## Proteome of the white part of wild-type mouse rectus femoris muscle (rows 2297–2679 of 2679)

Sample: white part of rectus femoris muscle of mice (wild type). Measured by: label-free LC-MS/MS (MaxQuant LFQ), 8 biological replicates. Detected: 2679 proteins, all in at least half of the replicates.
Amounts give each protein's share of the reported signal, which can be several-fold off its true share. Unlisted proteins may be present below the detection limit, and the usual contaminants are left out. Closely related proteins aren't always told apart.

2297. Drg1  1.5 ppm, detected in 6 of 8
2298. Ubap2  1.5 ppm
2299. Cr1l  1.5 ppm, detected in 5 of 8
2300. Dis3l2  1.5 ppm, detected in 7 of 8
2301. Ppih  1.5 ppm, detected in 6 of 8
2302. Derl1  1.5 ppm, detected in 5 of 8
2303. Rps6kb1  1.5 ppm, detected in 6 of 8
2304. Igkv1-133  1.5 ppm, detected in 4 of 8
2305. Vps4b  1.5 ppm, detected in 7 of 8
2306. Pym1  1.5 ppm, detected in 7 of 8
2307. Pecr  1.5 ppm, detected in 5 of 8
2308. Cisd3  1.5 ppm, detected in 5 of 8
2309. Cbx1  1.4 ppm, detected in 6 of 8
2310. Nudt7  1.4 ppm, detected in 6 of 8
2311. Gmppa  1.4 ppm, detected in 7 of 8
2312. Agpat2  1.4 ppm, detected in 5 of 8
2313. Mrpl30  1.4 ppm, detected in 7 of 8
2314. Akt1s1  1.4 ppm, detected in 6 of 8
2315. Tmem143  1.4 ppm
2316. Adck1  1.4 ppm, detected in 5 of 8
2317. Nsdhl  1.4 ppm, detected in 6 of 8
2318. Slk  1.4 ppm, detected in 6 of 8
2319. Wipi1  1.4 ppm, detected in 5 of 8
2320. Dnase1l1  1.4 ppm
2321. Slc25a46  1.4 ppm, detected in 6 of 8
2322. Srm  1.4 ppm
2323. Rnf7  1.4 ppm, detected in 4 of 8
2324. Erlin2  1.4 ppm, detected in 7 of 8
2325. Arfip1  1.4 ppm, detected in 5 of 8
2326. Mrps35  1.4 ppm, detected in 4 of 8
2327. Bsdc1  1.4 ppm, detected in 7 of 8
2328. Cdc42bpb  1.4 ppm, detected in 5 of 8
2329. Cops7b  1.4 ppm, detected in 6 of 8
2330. Lsm7  1.4 ppm
2331. Igf2r  1.4 ppm, detected in 5 of 8
2332. Maip1  1.4 ppm, detected in 5 of 8
2333. Pck2  1.4 ppm
2334. Mrpl17  1.4 ppm, detected in 4 of 8
2335. Gsta3  1.3 ppm, detected in 5 of 8
2336. Snap29  1.3 ppm, detected in 6 of 8
2337. Prob1  1.3 ppm
2338. Acox1  1.3 ppm, detected in 7 of 8
2339. Ppp1cc  1.3 ppm, detected in 7 of 8
2340. Cdk5  1.3 ppm
2341. Kbtbd13  1.3 ppm, detected in 7 of 8
2342. Lrp1  1.3 ppm, detected in 6 of 8
2343. Agt  1.3 ppm, detected in 7 of 8
2344. Atp1b3  1.3 ppm
2345. Usp7  1.3 ppm
2346. Aldoc  1.3 ppm, detected in 7 of 8
2347. Stk38l  1.3 ppm, detected in 5 of 8
2348. Magohb/Magoh  1.3 ppm, detected in 6 of 8
2349. Lsm12  1.3 ppm, detected in 6 of 8
2350. Mapda  1.3 ppm, detected in 5 of 8
2351. Inpp1  1.3 ppm, detected in 7 of 8
2352. Cd9  1.3 ppm
2353. Hsd17b4  1.3 ppm, detected in 6 of 8
2354. Atxn2l  1.3 ppm, detected in 6 of 8
2355. Dars2  1.3 ppm, detected in 4 of 8
2356. Gpat3  1.3 ppm, detected in 7 of 8
2357. Cars2  1.3 ppm, detected in 4 of 8
2358. Mars2  1.3 ppm, detected in 5 of 8
2359. Dcaf11  1.3 ppm, detected in 4 of 8
2360. Ist1  1.3 ppm, detected in 6 of 8
2361. Dab2  1.3 ppm, detected in 7 of 8
2362. Pyurf  1.3 ppm, detected in 7 of 8
2363. Nefm  1.3 ppm, detected in 5 of 8
2364. Arrb1  1.3 ppm, detected in 6 of 8
2365. Dusp13a  1.3 ppm, detected in 7 of 8
2366. Snrpe  1.3 ppm, detected in 7 of 8
2367. Uqcc3  1.3 ppm, detected in 5 of 8
2368. Ppp2r5c  1.3 ppm
2369. Dph5  1.3 ppm, detected in 7 of 8
2370. Kcna7  1.2 ppm, detected in 4 of 8
2371. Mrps26  1.2 ppm
2372. Nmral1  1.2 ppm, detected in 5 of 8
2373. Rbmxl1  1.2 ppm, detected in 5 of 8
2374. Tmem126a  1.2 ppm, detected in 4 of 8
2375. Acsf2  1.2 ppm, detected in 5 of 8
2376. Borcs7  1.2 ppm, detected in 6 of 8
2377. Grn  1.2 ppm
2378. Hnrnph3  1.2 ppm, detected in 7 of 8
2379. Ppcdc  1.2 ppm, detected in 6 of 8
2380. Scoc  1.2 ppm, detected in 7 of 8
2381. Hbs1l  1.2 ppm, detected in 7 of 8
2382. Slc16a1  1.2 ppm, detected in 4 of 8
2383. Ilk  1.2 ppm, detected in 5 of 8
2384. Rab35  1.2 ppm, detected in 4 of 8
2385. Cd163  1.2 ppm
2386. Ipo4  1.2 ppm
2387. Cpq  1.2 ppm, detected in 4 of 8
2388. Ces1f  1.2 ppm, detected in 5 of 8
2389. Atg5  1.2 ppm, detected in 7 of 8
2390. Scn1b  1.2 ppm, detected in 4 of 8
2391. Arf2  1.2 ppm
2392. Mpp3  1.2 ppm
2393. Nfs1  1.2 ppm, detected in 6 of 8
2394. Septin9  1.2 ppm
2395. Acsl4  1.2 ppm, detected in 4 of 8
2396. Rab3gap2  1.2 ppm
2397. Rab9a  1.2 ppm, detected in 7 of 8
2398. Gadd45gip1  1.2 ppm, detected in 4 of 8
2399. Akr1b8  1.2 ppm, detected in 5 of 8
2400. Gna13  1.2 ppm, detected in 5 of 8
2401. Pfkfb2  1.2 ppm, detected in 4 of 8
2402. Hyi  1.2 ppm, detected in 6 of 8
2403. Dctn3  1.2 ppm, detected in 5 of 8
2404. Edc4  1.2 ppm, detected in 5 of 8
2405. Sdf2  1.2 ppm, detected in 7 of 8
2406. Arpc1b  1.1 ppm, detected in 5 of 8
2407. Slc25a1  1.1 ppm, detected in 5 of 8
2408. Pofut1  1.1 ppm, detected in 7 of 8
2409. Epn1  1.1 ppm, detected in 5 of 8
2410. Gltp  1.1 ppm, detected in 6 of 8
2411. Uba6  1.1 ppm, detected in 6 of 8
2412. Csnk2b  1.1 ppm, detected in 5 of 8
2413. Emc7  1.1 ppm, detected in 6 of 8
2414. Eef2k  1.1 ppm, detected in 7 of 8
2415. Pigs  1.1 ppm
2416. Nudt19  1.1 ppm, detected in 4 of 8
2417. Stub1  1.1 ppm
2418. Dap3  1.1 ppm, detected in 6 of 8
2419. Mrps16  1.1 ppm, detected in 6 of 8
2420. Gfus  1.1 ppm, detected in 7 of 8
2421. Serpinb6b  1.1 ppm, detected in 6 of 8
2422. Smyd5  1.1 ppm
2423. Klc2  1.1 ppm, detected in 4 of 8
2424. Mylpf  1.1 ppm
2425. Serpinf1  1.1 ppm, detected in 6 of 8
2426. Mrps18b  1.1 ppm, detected in 5 of 8
2427. Ighv1-20  1.1 ppm, detected in 6 of 8
2428. Popdc1  1.1 ppm, detected in 5 of 8
2429. Rbbp4  1.1 ppm, detected in 4 of 8
2430. Csl  1.1 ppm, detected in 5 of 8
2431. Mrpl21  1.1 ppm, detected in 6 of 8
2432. Clptm1  1.1 ppm, detected in 6 of 8
2433. Aldh16a1  1.1 ppm, detected in 7 of 8
2434. Mrpl46  1.1 ppm, detected in 7 of 8
2435. Cdipt  1 ppm, detected in 7 of 8
2436. Mrps28  1 ppm, detected in 5 of 8
2437. Tial1  1 ppm, detected in 4 of 8
2438. Colgalt1  1 ppm, detected in 4 of 8
2439. Cdc123  1 ppm, detected in 7 of 8
2440. Mtus2  1 ppm, detected in 5 of 8
2441. Nisch  1 ppm, detected in 6 of 8
2442. Fars2  1 ppm, detected in 5 of 8
2443. Bgn  1 ppm, detected in 6 of 8
2444. Cnn1  1 ppm, detected in 6 of 8
2445. Rbp4  1 ppm, detected in 4 of 8
2446. Lnpep  1 ppm, detected in 5 of 8
2447. Rbm39  1 ppm, detected in 4 of 8
2448. Hnrnpm  1 ppm
2449. Tnpo3  0.99 ppm, detected in 4 of 8
2450. Nme3  0.98 ppm, detected in 7 of 8
2451. Ube4a  0.97 ppm, detected in 4 of 8
2452. Clcn1  0.97 ppm
2453. Abhd12  0.96 ppm
2454. Chm  0.96 ppm, detected in 7 of 8
2455. Mrpl49  0.96 ppm, detected in 5 of 8
2456. Sf1  0.95 ppm, detected in 7 of 8
2457. Kif1c  0.94 ppm, detected in 6 of 8
2458. Acbd3  0.94 ppm, detected in 6 of 8
2459. Tbcel  0.94 ppm
2460. Dnajb5  0.93 ppm, detected in 5 of 8
2461. Mrps2  0.92 ppm, detected in 6 of 8
2462. Agpat3  0.92 ppm
2463. Gdpgp1  0.92 ppm, detected in 6 of 8
2464. Rprd1b  0.92 ppm, detected in 6 of 8
2465. Mrpl48  0.92 ppm
2466. Stx7  0.92 ppm, detected in 4 of 8
2467. Asb13  0.92 ppm
2468. Pik3c3  0.91 ppm, detected in 4 of 8
2469. Tfrc  0.91 ppm, detected in 6 of 8
2470. Mttp  0.9 ppm, detected in 4 of 8
2471. Phgdh  0.9 ppm, detected in 5 of 8
2472. Mindy1  0.89 ppm, detected in 5 of 8
2473. Sub1  0.89 ppm
2474. Ptbp2  0.89 ppm, detected in 5 of 8
2475. Fhod1  0.89 ppm, detected in 4 of 8
2476. Kctd12  0.89 ppm, detected in 5 of 8
2477. Snrpf  0.88 ppm, detected in 5 of 8
2478. Copg2  0.88 ppm, detected in 6 of 8
2479. Mpp1  0.88 ppm, detected in 4 of 8
2480. Slc25a10  0.87 ppm, detected in 7 of 8
2481. Eif4g3  0.87 ppm, detected in 7 of 8
2482. Hnmt  0.86 ppm, detected in 4 of 8
2483. Bag5  0.86 ppm
2484. Pgk2  0.85 ppm, detected in 4 of 8
2485. Abhd10  0.85 ppm, detected in 5 of 8
2486. Stoml2  0.84 ppm, detected in 5 of 8
2487. Pla2g7  0.84 ppm
2488. Rimoc1  0.83 ppm, detected in 4 of 8
2489. Lsm3  0.83 ppm, detected in 7 of 8
2490. Pir  0.83 ppm, detected in 4 of 8
2491. Dcakd  0.82 ppm
2492. Iigp1  0.82 ppm, detected in 6 of 8
2493. Alg2  0.82 ppm, detected in 5 of 8
2494. Glg1  0.82 ppm, detected in 5 of 8
2495. Tbc1d1  0.82 ppm, detected in 4 of 8
2496. Oga  0.81 ppm, detected in 6 of 8
2497. Chmp3  0.81 ppm, detected in 5 of 8
2498. Mrps23  0.81 ppm, detected in 4 of 8
2499. Ldhd  0.8 ppm
2500. Cd55  0.79 ppm, detected in 5 of 8
2501. Palm  0.79 ppm, detected in 5 of 8
2502. Srsf2  0.78 ppm, detected in 7 of 8
2503. Cab39l  0.78 ppm, detected in 7 of 8
2504. Aldh3a2  0.78 ppm, detected in 5 of 8
2505. Nln  0.78 ppm, detected in 5 of 8
2506. Ddx3x/D1Pas1  0.77 ppm, detected in 4 of 8
2507. Dync1li2  0.77 ppm, detected in 4 of 8
2508. Arl8a  0.76 ppm, detected in 4 of 8
2509. Cald1  0.76 ppm, detected in 6 of 8
2510. Susd2  0.76 ppm
2511. Pla2g4e  0.76 ppm
2512. Tbcc  0.75 ppm
2513. Wfdc1  0.75 ppm, detected in 7 of 8
2514. Dcxr  0.75 ppm, detected in 6 of 8
2515. Dnajb2  0.74 ppm, detected in 4 of 8
2516. Amacr  0.74 ppm, detected in 7 of 8
2517. Mrps11  0.73 ppm, detected in 6 of 8
2518. Pde3a  0.73 ppm, detected in 5 of 8
2519. Optn  0.73 ppm, detected in 7 of 8
2520. Snx1  0.73 ppm, detected in 4 of 8
2521. Timm50  0.72 ppm, detected in 7 of 8
2522. Ube2h  0.72 ppm, detected in 4 of 8
2523. Rcn2  0.72 ppm, detected in 6 of 8
2524. Ntmt1  0.72 ppm, detected in 6 of 8
2525. Nudt12  0.72 ppm, detected in 6 of 8
2526. Cyth1  0.71 ppm, detected in 4 of 8
2527. Rap1b  0.71 ppm, detected in 4 of 8
2528. Fggy  0.71 ppm, detected in 5 of 8
2529. Nudt13  0.71 ppm, detected in 7 of 8
2530. Nipsnap3b  0.7 ppm
2531. Lgals3bp  0.7 ppm, detected in 5 of 8
2532. Stard7  0.7 ppm, detected in 5 of 8
2533. Slc3a2  0.7 ppm, detected in 4 of 8
2534. Larp1  0.7 ppm
2535. Sil1  0.7 ppm, detected in 6 of 8
2536. Filip1  0.69 ppm, detected in 7 of 8
2537. Kifbp  0.69 ppm
2538. Rcan1  0.69 ppm, detected in 4 of 8
2539. Uqcc2  0.68 ppm, detected in 4 of 8
2540. Brcc3  0.68 ppm, detected in 4 of 8
2541. Txnrd3  0.68 ppm, detected in 4 of 8
2542. Snf8  0.68 ppm, detected in 4 of 8
2543. Add1  0.67 ppm, detected in 5 of 8
2544. Commd3  0.66 ppm, detected in 7 of 8
2545. Itm2b  0.65 ppm, detected in 6 of 8
2546. Gbp1  0.64 ppm, detected in 5 of 8
2547. Igkv5-48  0.64 ppm, detected in 4 of 8
2548. Lsm5  0.64 ppm, detected in 6 of 8
2549. Neu2  0.64 ppm, detected in 7 of 8
2550. Lpl  0.63 ppm, detected in 4 of 8
2551. Eya4  0.63 ppm, detected in 4 of 8
2552. Qsox1  0.63 ppm, detected in 5 of 8
2553. Wdr44  0.63 ppm, detected in 4 of 8
2554. Spcs2  0.62 ppm, detected in 4 of 8
2555. Gna14  0.62 ppm, detected in 7 of 8
2556. Chmp7  0.62 ppm, detected in 5 of 8
2557. Prcp  0.62 ppm, detected in 7 of 8
2558. Aox1  0.61 ppm, detected in 7 of 8
2559. Mfn1  0.61 ppm, detected in 6 of 8
2560. Gatm  0.61 ppm, detected in 6 of 8
2561. Stxbp3  0.61 ppm
2562. Nudt8  0.6 ppm, detected in 6 of 8
2563. Ifi205a  0.6 ppm, detected in 4 of 8
2564. Metap1d  0.6 ppm, detected in 5 of 8
2565. Scfd2  0.59 ppm, detected in 4 of 8
2566. Ddx5  0.58 ppm, detected in 5 of 8
2567. Dnajb12  0.57 ppm, detected in 5 of 8
2568. St3gal6  0.57 ppm, detected in 7 of 8
2569. Retreg1  0.57 ppm
2570. Mtor  0.56 ppm, detected in 6 of 8
2571. Gnpnat1  0.56 ppm
2572. Lims1  0.56 ppm
2573. Mrc2  0.55 ppm, detected in 5 of 8
2574. Fem1aa/Fem1al  0.55 ppm
2575. Cars1  0.55 ppm, detected in 5 of 8
2576. Hpcal1  0.54 ppm, detected in 6 of 8
2577. Selenoo  0.54 ppm, detected in 4 of 8
2578. Setd3  0.54 ppm
2579. Rhob  0.54 ppm, detected in 7 of 8
2580. Cox15  0.53 ppm, detected in 4 of 8
2581. Csrp1  0.53 ppm
2582. Hlcs  0.52 ppm
2583. Pnpla8  0.52 ppm, detected in 6 of 8
2584. Tbc1d24  0.52 ppm, detected in 6 of 8
2585. Cpt1a  0.52 ppm, detected in 7 of 8
2586. Irgq  0.52 ppm
2587. Ralb  0.51 ppm, detected in 4 of 8
2588. Gclc  0.51 ppm, detected in 4 of 8
2589. Ap1s2  0.5 ppm, detected in 5 of 8
2590. Hnrnpul2  0.5 ppm, detected in 4 of 8
2591. Rab3gap1  0.5 ppm, detected in 7 of 8
2592. Hspa12a  0.49 ppm, detected in 6 of 8
2593. Plpp1  0.49 ppm, detected in 5 of 8
2594. Emd  0.48 ppm, detected in 4 of 8
2595. Emc2  0.48 ppm, detected in 4 of 8
2596. Odr4  0.48 ppm, detected in 7 of 8
2597. Otud4  0.48 ppm, detected in 6 of 8
2598. Haghl  0.48 ppm, detected in 5 of 8
2599. Commd2  0.47 ppm, detected in 6 of 8
2600. Inppl1  0.47 ppm, detected in 5 of 8
2601. Serpina3n/Serpina3g  0.46 ppm, detected in 5 of 8
2602. Naa25  0.46 ppm, detected in 6 of 8
2603. Snapin  0.46 ppm, detected in 5 of 8
2604. Gng11  0.45 ppm, detected in 4 of 8
2605. Nucb2  0.45 ppm, detected in 4 of 8
2606. Tubb2a  0.45 ppm, detected in 4 of 8
2607. Klc4  0.44 ppm, detected in 6 of 8
2608. Srgap2  0.43 ppm, detected in 5 of 8
2609. Trappc8  0.43 ppm, detected in 7 of 8
2610. Ppp6r2  0.42 ppm, detected in 4 of 8
2611. Tomm20  0.42 ppm, detected in 4 of 8
2612. Babam2  0.42 ppm, detected in 5 of 8
2613. Nt5m  0.41 ppm, detected in 5 of 8
2614. Hacl1  0.4 ppm, detected in 5 of 8
2615. Vps35l  0.4 ppm, detected in 5 of 8
2616. Ccs  0.39 ppm, detected in 5 of 8
2617. Birc6  0.38 ppm, detected in 6 of 8
2618. Iba57  0.38 ppm
2619. Sdcbp  0.38 ppm, detected in 5 of 8
2620. Ang  0.38 ppm
2621. Igtp  0.37 ppm, detected in 4 of 8
2622. Abcf3  0.37 ppm, detected in 4 of 8
2623. Mpo  0.36 ppm, detected in 4 of 8
2624. Cox17  0.35 ppm, detected in 4 of 8
2625. Vldlr  0.35 ppm, detected in 4 of 8
2626. Usp10  0.34 ppm, detected in 5 of 8
2627. Spryd7  0.34 ppm, detected in 4 of 8
2628. Sirt3  0.34 ppm, detected in 5 of 8
2629. Tbc1d4  0.34 ppm, detected in 4 of 8
2630. Trappc2  0.33 ppm, detected in 5 of 8
2631. Pcnp  0.33 ppm
2632. Ppm1g  0.33 ppm, detected in 4 of 8
2633. Vps13a  0.32 ppm, detected in 5 of 8
2634. Safb  0.31 ppm
2635. Sec24a  0.31 ppm, detected in 5 of 8
2636. Dnaja1  0.31 ppm
2637. Cd99  0.3 ppm, detected in 4 of 8
2638. Btd  0.3 ppm, detected in 5 of 8
2639. Mief2  0.29 ppm, detected in 4 of 8
2640. Tp53rkb  0.29 ppm, detected in 4 of 8
2641. Chil3  0.29 ppm, detected in 4 of 8
2642. Hnrnpll  0.29 ppm
2643. Pcmtd1  0.27 ppm, detected in 6 of 8
2644. Ttc38  0.27 ppm, detected in 5 of 8
2645. Kank2  0.26 ppm, detected in 5 of 8
2646. Them4  0.26 ppm, detected in 4 of 8
2647. Comtd1  0.25 ppm, detected in 6 of 8
2648. Eif4ebp2  0.25 ppm
2649. Apex1  0.24 ppm, detected in 4 of 8
2650. Acin1  0.24 ppm
2651. Golga3  0.24 ppm
2652. Higd2a  0.24 ppm, detected in 4 of 8
2653. Fuom  0.23 ppm, detected in 5 of 8
2654. Sparcl1  0.23 ppm, detected in 6 of 8
2655. Dnaaf5  0.22 ppm, detected in 5 of 8
2656. Ubr2  0.22 ppm, detected in 6 of 8
2657. Cadm3  0.21 ppm
2658. Hmgn2  0.21 ppm, detected in 6 of 8
2659. Uprt  0.2 ppm, detected in 4 of 8
2660. Pofut2  0.19 ppm, detected in 4 of 8
2661. C1s1  0.19 ppm, detected in 5 of 8
2662. Nup93  0.19 ppm, detected in 7 of 8
2663. Fhip1a  0.19 ppm, detected in 4 of 8
2664. Akap8  0.16 ppm
2665. Dpm1  0.15 ppm, detected in 4 of 8
2666. Alox15  0.15 ppm, detected in 5 of 8
2667. Tmem38b  0.14 ppm, detected in 7 of 8
2668. Kpna6  0.14 ppm, detected in 4 of 8
2669. Parl  0.13 ppm
2670. Scd3/Scd1/Scd2/…  0.12 ppm, detected in 7 of 8
2671. Gnl1  0.11 ppm, detected in 5 of 8
2672. Sdf2l1  0.11 ppm, detected in 6 of 8
2673. Gosr2  0.097 ppm, detected in 4 of 8
2674. Nup214  0.095 ppm, detected in 4 of 8
2675. Sec11a  0.091 ppm, detected in 6 of 8
2676. Ddrgk1  0.077 ppm, detected in 4 of 8
2677. Map1b  0.058 ppm, detected in 7 of 8
2678. Cilp  0.048 ppm, detected in 4 of 8
2679. Ssr3  0.047 ppm, detected in 7 of 8